# Solanum lycopersicum CALM1 – Calmodulin [P27161]

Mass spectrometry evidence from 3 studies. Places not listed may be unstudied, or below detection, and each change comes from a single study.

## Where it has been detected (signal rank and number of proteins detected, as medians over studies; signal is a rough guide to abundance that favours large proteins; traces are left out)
- leaf: #370 of 2100 (1 study)
- stamen: #1200 of 2100 (1 study)

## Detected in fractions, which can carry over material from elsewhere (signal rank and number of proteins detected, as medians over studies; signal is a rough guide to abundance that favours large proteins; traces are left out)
- phloem exudate: #480 of 1900 (1 study)